Proenkephalin-A (Penk) in Rattus norvegicus [P04094]

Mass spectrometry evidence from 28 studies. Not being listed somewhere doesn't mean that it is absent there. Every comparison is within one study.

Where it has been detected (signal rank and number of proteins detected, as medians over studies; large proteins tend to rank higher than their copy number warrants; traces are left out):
- amygdala [#2 of 76 (1 study)]
- dorsal striatum [#2 of 66 (1 study)]
- hypothalamus [#3 of 77 (1 study)]
- prefrontal cortex [#9 of 64 (1 study)]
- spinal dorsal horn [#240 of 1700 (1 study)]
- bone marrow mesenchymal stromal cells [#570 of 7300 (1 study)]
- C6 cells [#330 of 1300 (1 study)]
- ependymal cells [#420 of 1100 (1 study)]
- nucleus accumbens [#1000 of 4600 (3 studies, 1 to 2900)]
- brain [#1800 of 3900 (3 studies, 900 to 2000)]
- heart [#1900 of 4400 (2 studies, 1700 to 2200)]
- heart left ventricle [#1900 of 3400 (1 study)]
- spinal cord [#3000 of 5500 (4 studies, 4 to 4400)]
- neurointermediate lobe of pituitary [#3700 of 7400 (2 studies, 3400 to 4100)]
- cardiomyocytes [#3300 of 5500 (1 study)]
- hippocampus [#3400 of 5600 (5 studies, 1900 to 3900)]
- frontal cortex [#3200 of 4800 (1 study)]
- cerebellum molecular layer [#3400 of 5100 (1 study)]

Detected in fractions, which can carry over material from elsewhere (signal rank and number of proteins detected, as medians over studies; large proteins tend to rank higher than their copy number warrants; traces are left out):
- C6 cells, culture medium [#6 of 630 (1 study)]
- C6 cells, extracellular vesicles [#36 of 140 (1 study)]

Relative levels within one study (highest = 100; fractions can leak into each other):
- microvascular fragment spheroids 100, angiotumoroids 37

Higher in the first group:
- angiotumoroids of primary rat breast tumor cells co-cultured with adipose-derived microvascular fragments in low-attachment culture vs spheroids of primary rat breast tumor cells grown in low-attachment culture; angiotumoroid (tumor cells plus microvascular fragments) vs tumor cell spheroid: quantified only in Angiotumoroid (n=4)

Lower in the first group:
- angiotumoroids of primary rat breast tumor cells co-cultured with adipose-derived microvascular fragments in low-attachment culture vs spheroids of rat adipose-derived microvascular fragments grown in low-attachment culture; angiotumoroid (tumor cells plus microvascular fragments) vs microvascular fragment spheroid: 2.7-fold (n=4)